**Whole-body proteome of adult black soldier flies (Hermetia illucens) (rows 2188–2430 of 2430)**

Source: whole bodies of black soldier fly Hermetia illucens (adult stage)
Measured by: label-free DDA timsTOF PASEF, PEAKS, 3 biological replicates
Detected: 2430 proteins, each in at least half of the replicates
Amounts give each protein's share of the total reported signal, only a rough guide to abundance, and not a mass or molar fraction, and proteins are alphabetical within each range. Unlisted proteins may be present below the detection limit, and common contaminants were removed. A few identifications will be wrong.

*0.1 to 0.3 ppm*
XP_037902873.1 uncharacterized protein LOC119646485 isoform X2
XP_037903078.1 PITH domain-containing protein GA19395
XP_037903085.1 ras-related protein Rab-3
XP_037903130.1 enolase-phosphatase E1
XP_037903449.1 uncharacterized protein LOC119646887 isoform X2
XP_037904193.1 dolichyl-diphosphooligosaccharide--protein glycosyltransferase subunit DAD1
XP_037904401.1 extensin-like
XP_037904947.1 calcium channel flower isoform X1
XP_037905060.1 tyrosine-protein phosphatase non-receptor type 23 isoform X2
XP_037905224.1 uncharacterized protein LOC119647941 isoform X5
XP_037905383.1 probable leucine--tRNA ligase mitochondrial
XP_037905457.1 splicing factor 3B subunit 3
XP_037905594.1 calcium-binding protein E63-1 isoform X10
XP_037905915.1 serine/threonine-protein kinase mig-15 isoform X14
XP_037906480.1 SURF1-like protein
XP_037906777.1 adrenodoxin-like protein 2 mitochondrial
XP_037906834.1 inner nuclear membrane protein Man1
XP_037907298.1 probable chitinase 2
XP_037907536.1 1 5-anhydro-D-fructose reductase
XP_037907643.1 NEDD8-conjugating enzyme Ubc12
XP_037907862.1 probable tRNA N6-adenosine threonylcarbamoyltransferase
XP_037908133.1 alanine--tRNA ligase mitochondrial
XP_037908337.1 probable small nuclear ribonucleoprotein E
XP_037908653.1 putative mediator of RNA polymerase II transcription subunit 12
XP_037908869.1 trichohyalin isoform X3
XP_037908963.1 hemicentin-1-like
XP_037909048.1 heat shock protein 27-like
XP_037909333.1 extracellular serine/threonine protein CG31145
XP_037909579.1 uridine phosphorylase 1 isoform X2
XP_037909659.1 mitoferrin
XP_037910315.1 apoptotic chromatin condensation inducer in the nucleus
XP_037910691.1 mitochondrial import inner membrane translocase subunit Tim17-B
XP_037910799.1 dolichol-phosphate mannosyltransferase subunit 1
XP_037910869.1 protein UBASH3A homolog isoform X2
XP_037910887.1 protein yellow
XP_037911163.1 cuticle protein 7-like
XP_037911224.1 uncharacterized protein LOC119651631
XP_037911343.1 diphthine methyl ester synthase
XP_037911406.1 mitogen-activated protein kinase ERK-A isoform X1
XP_037912214.1 cytochrome b5-related protein-like
XP_037912812.1 protein RCC2 homolog
XP_037913978.1 trehalase isoform X3
XP_037914075.1 homeotic protein female sterile-like isoform X5
XP_037914834.1 transmembrane GTPase Marf isoform X5
XP_037914933.1 diphthine--ammonia ligase
XP_037915447.1 beta-glucuronidase-like isoform X4
XP_037915454.1 sortilin-related receptor-like
XP_037915490.1 alpha-amylase 2-like
XP_037915812.1 peritrophin-44-like
XP_037916192.1 ras-related protein Rab-4B
XP_037916574.1 stromal membrane-associated protein 1-like
XP_037917072.1 basement membrane-specific heparan sulfate proteoglycan core protein isoform X1
XP_037917160.1 band 7 protein AGAP004871-like isoform X3
XP_037917553.1 phenoloxidase-activating factor 2-like
XP_037917759.1 aquaporin AQPAn.G
XP_037917942.1 ATP-binding cassette sub-family B member 10 mitochondrial-like
XP_037918799.1 protein phosphatase 1H
XP_037918836.1 ras-related protein Ral-a isoform X1
XP_037918944.1 proton channel OtopLc isoform X8
XP_037919293.1 protein retinal degeneration B isoform X2
XP_037920201.1 probable cytosolic iron-sulfur protein assembly protein Ciao1
XP_037920224.1 laccase-4-like
XP_037920316.1 tumor protein p63-regulated gene 1-like protein isoform X2
XP_037921188.1 splicing factor 3A subunit 3
XP_037921580.1 fasciclin-1 isoform X10
XP_037921588.1 uncharacterized protein LOC119658322
XP_037922252.1 uridine-cytidine kinase isoform X6
XP_037922386.1 hemolymph trypsin inhibitor B-like
XP_037922390.1 rabankyrin-5
XP_037922446.1 organic cation transporter protein-like isoform X2
XP_037922559.1 tubulin polyglutamylase TTLL4-like isoform X4
XP_037922885.1 actin-related protein 2/3 complex subunit 3
XP_037923076.1 32 kDa beta-galactoside-binding lectin
XP_037923184.1 uncharacterized protein LOC119659263
XP_037923220.1 endocuticle structural glycoprotein SgAbd-4
XP_037923241.1 coiled-coil domain-containing protein 115
XP_037923970.1 uncharacterized protein LOC119659777
XP_037924207.1 jupiter microtubule associated homolog 1 isoform X2
XP_037924213.1 uncharacterized protein LOC119659942 isoform X2
XP_037924269.1 transient receptor potential protein
XP_037924490.1 putative tyrosine-protein kinase Wsck
XP_037924511.1 troponin C isoallergen Bla g 6.0101-like isoform X1
XP_037924608.1 protein takeout-like
XP_037924818.1 L-galactose dehydrogenase-like
XP_037924885.1 microtubule-associated protein Jupiter isoform X2
XP_037925227.1 uncharacterized protein LOC119660607 isoform X2
XP_037925520.1 synaptophysin-like protein 2

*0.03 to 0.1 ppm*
XP_037902749.1 uncharacterized protein LOC119646379
XP_037902778.1 ER membrane protein complex subunit 7 homolog
XP_037902905.1 chromobox protein homolog 1 isoform X2
XP_037902909.1 E3 ubiquitin-protein ligase ZNF598
XP_037903064.1 cytochrome P450 6A1-like
XP_037903255.1 m-AAA protease-interacting protein 1 mitochondrial
XP_037903374.1 farnesol dehydrogenase-like
XP_037903663.1 restin homolog isoform X1
XP_037903880.1 pancreatic triacylglycerol lipase-like isoform X3
XP_037904031.1 xanthine dehydrogenase-like
XP_037904070.1 syndecan isoform X3
XP_037904086.1 SRSF protein kinase 3 isoform X1
XP_037904158.1 NF-kappa-B inhibitor cactus
XP_037904182.1 probable cytochrome P450 6a14 isoform X1
XP_037904324.1 GPI mannosyltransferase 3 isoform X2
XP_037904438.1 uncharacterized protein LOC119647527
XP_037904485.1 huntingtin-interacting protein 1 isoform X3
XP_037905372.1 tyrosine 3-monooxygenase
XP_037905377.1 dynein heavy chain cytoplasmic isoform X4
XP_037905964.1 uncharacterized protein LOC119648340 isoform X2
XP_037906395.1 ER membrane protein complex subunit 4 isoform X2
XP_037906610.1 turripeptide Pal9.2-like
XP_037906707.1 uncharacterized protein LOC119648883
XP_037906745.1 titin
XP_037906757.1 titin homolog
XP_037906939.1 protein boule isoform X6
XP_037907094.1 pyridoxal kinase-like
XP_037907110.1 uncharacterized protein LOC119649162 isoform X7
XP_037908351.1 uncharacterized protein LOC119649982
XP_037908388.1 39S ribosomal protein L20 mitochondrial
XP_037908404.1 vascular endothelial growth factor receptor 1 isoform X7
XP_037908461.1 dehydrogenase/reductase SDR family member 4-like
XP_037908549.1 phosphatidylserine lipase ABHD16A
XP_037908743.1 E3 ubiquitin-protein ligase listerin
XP_037909040.1 serine/threonine-protein phosphatase 6 regulatory subunit 3
XP_037909490.1 lysosomal acid phosphatase
XP_037909773.1 collagen alpha-1(XI) chain-like
XP_037909799.1 aminopeptidase N isoform X2
XP_037909931.1 vesicle transport protein SEC20
XP_037910370.1 retinol dehydrogenase 13-like
XP_037910371.1 retinol dehydrogenase 13-like
XP_037910720.1 PDZ and LIM domain protein Zasp isoform X2
XP_037910772.1 probable peptidyl-tRNA hydrolase 2
XP_037910786.1 trans-1 2-dihydrobenzene-1 2-diol dehydrogenase-like
XP_037910936.1 protein held out wings
XP_037910945.1 traB domain-containing protein
XP_037911063.1 MTOR-associated protein MEAK7
XP_037911232.1 oxysterol-binding protein-related protein 1 isoform X2
XP_037911317.1 myosin-11 isoform X3
XP_037911465.1 brefeldin A-inhibited guanine nucleotide-exchange protein 1
XP_037911656.1 protein obstructor-E isoform X2
XP_037911929.1 adenylosuccinate lyase-like
XP_037912543.1 heterogeneous nuclear ribonucleoprotein R isoform X7
XP_037912760.1 uncharacterized protein LOC119652601 isoform X3
XP_037912929.1 synaptosomal-associated protein 25 isoform X2
XP_037912952.1 BUD13 homolog
XP_037912974.1 translation initiation factor IF-2 mitochondrial
XP_037912991.1 cuticle protein 21-like isoform X1
XP_037913057.1 GILT-like protein 3
XP_037913085.1 golgin subfamily A member 4-like
XP_037913088.1 3-hydroxy-3-methylglutaryl-coenzyme A reductase
XP_037913329.1 junctophilin-1 isoform X3
XP_037913396.1 membralin
XP_037913425.1 pyrroline-5-carboxylate reductase-like
XP_037913434.1 nicotinamide/nicotinic acid mononucleotide adenylyltransferase 1 isoform X2
XP_037913642.1 putative inorganic phosphate cotransporter
XP_037913735.1 probable phospholipid-transporting ATPase IIA isoform X3
XP_037913879.1 farnesol dehydrogenase-like
XP_037914228.1 tudor domain-containing protein 7A isoform X1
XP_037914490.1 golgin subfamily A member 2
XP_037914607.1 catenin delta-2
XP_037914643.1 protein hook isoform X2
XP_037914739.1 DENN domain-containing protein Crag isoform X2
XP_037915322.1 KH domain-containing RNA-binding signal transduction-associated protein 2-like isoform X2
XP_037915420.1 U6 snRNA-associated Sm-like protein LSm8
XP_037915565.1 inositol-3-phosphate synthase
XP_037915594.1 translation initiation factor IF-3
XP_037915608.1 thioredoxin mitochondrial
XP_037915613.1 glycerol-3-phosphate dehydrogenase mitochondrial isoform X2
XP_037915642.1 ATP synthase subunit s mitochondrial
XP_037916067.1 uncharacterized protein LOC119654651
XP_037916283.1 RNA-binding protein fusilli isoform X2
XP_037916557.1 septin-1
XP_037916740.1 solute carrier family 25 member 46
XP_037916801.1 protein will die slowly
XP_037916995.1 serine/threonine-protein kinase 10 isoform X5
XP_037917044.1 D-beta-hydroxybutyrate dehydrogenase mitochondrial isoform X2
XP_037917106.1 histone H1-like
XP_037917300.1 centromere/kinetochore protein zw10
XP_037917535.1 mRNA export factor
XP_037917687.1 transport and Golgi organization protein 11
XP_037917705.1 spectrin beta chain isoform X9
XP_037917775.1 serine/threonine-protein kinase MARK2 isoform X8
XP_037918135.1 general odorant-binding protein 99b-like isoform X3
XP_037918213.1 cAMP-dependent protein kinase type II regulatory subunit isoform X5
XP_037918375.1 CUGBP Elav-like family member 2 isoform X7
XP_037918592.1 G protein-coupled receptor kinase 1 isoform X2
XP_037918644.1 myc box-dependent-interacting protein 1 isoform X3
XP_037918645.1 SR-related and CTD-associated factor 4 isoform X2
XP_037918960.1 protein phosphatase PP2A 55 kDa regulatory subunit isoform X2
XP_037919131.1 DNA topoisomerase I mitochondrial isoform X1
XP_037919332.1 protein obstructor-E isoform X2
XP_037919343.1 translation initiation factor eIF-2B subunit epsilon
XP_037919381.1 pre-mRNA-processing factor 39
XP_037919441.1 thymosin beta isoform X1
XP_037919515.1 RING-box protein 1A
XP_037919548.1 N-acetylglucosamine-6-phosphate deacetylase
XP_037919647.1 cell division cycle and apoptosis regulator protein 1-like
XP_037919686.1 AP-3 complex subunit delta isoform X3
XP_037919771.1 uncharacterized protein LOC119657088
XP_037919812.1 major royal jelly protein 1-like isoform X2
XP_037919934.1 alanine--glyoxylate aminotransferase 2-like
XP_037920036.1 WAP four-disulfide core domain protein 18-like
XP_037920550.1 platelet-activating factor acetylhydrolase IB subunit beta homolog
XP_037920610.1 nuclear pore complex protein Nup205
XP_037920750.1 glycerol-3-phosphate dehydrogenase
XP_037920805.1 BTB/POZ domain-containing protein KCTD5
XP_037921166.1 protein white
XP_037921524.1 GPI transamidase component PIG-T
XP_037921562.1 ubiquitin conjugation factor E4 A
XP_037921746.1 cytochrome P450 CYP12A2-like isoform X1
XP_037921859.1 glutaminase kidney isoform mitochondrial isoform X8
XP_037921915.1 ice-structuring glycoprotein-like
XP_037922129.1 calcium/calmodulin-dependent protein kinase kinase 1
XP_037922171.1 mitochondrial import inner membrane translocase subunit Tim10B
XP_037922418.1 ras-like GTP-binding protein RhoL isoform X2
XP_037922575.1 angiotensin-converting enzyme-like
XP_037922632.1 'inosine-5''-monophosphate dehydrogenase-like
XP_037923034.1 18S rRNA aminocarboxypropyltransferase
XP_037923075.1 ubiquitin-like modifier-activating enzyme ATG7
XP_037923145.1 ragulator complex protein LAMTOR2 homolog
XP_037923355.1 28S ribosomal protein S14 mitochondrial
XP_037923388.1 protein eiger isoform X2
XP_037923509.1 antichymotrypsin-2-like isoform X1
XP_037924033.1 'pyridoxine/pyridoxamine 5''-phosphate oxidase-like
XP_037924045.1 methionine-R-sulfoxide reductase B1 isoform X5
XP_037924140.1 phagocyte signaling-impaired protein
XP_037924519.1 deoxyhypusine hydroxylase
XP_037924707.1 mitochondrial chaperone BCS1
XP_037924821.1 uncharacterized protein LOC119660375 isoform X2
XP_037924967.1 uncharacterized protein LOC119660466
XP_037925479.1 uncharacterized protein DDB_G0271670 isoform X2
XP_037925835.1 peptidyl-prolyl cis-trans isomerase rhodopsin-specific isozyme
XP_037925938.1 twitchin isoform X2
XP_037925949.1 twitchin isoform X12
XP_037926041.1 plasma membrane calcium-transporting ATPase 2 isoform X1
XP_037926257.1 sialin
XP_037926425.1 ELKS/Rab6-interacting/CAST family member 1 isoform X7
XP_037926491.1 rap1 GTPase-GDP dissociation stimulator 1 isoform X1
XP_037926740.1 CCR4-NOT transcription complex subunit 1
XP_037926849.1 homocysteine S-methyltransferase 1-like
XP_037927148.1 neural cell adhesion molecule 1-like

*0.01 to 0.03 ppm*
XP_037907552.1 glutathione S-transferase 1-like
XP_037910815.1 probable multidrug resistance-associated protein lethal(2)03659 isoform X2
XP_037914239.1 uncharacterized protein LOC119653574 isoform X4
XP_037918306.1 cytochrome P450 4d2-like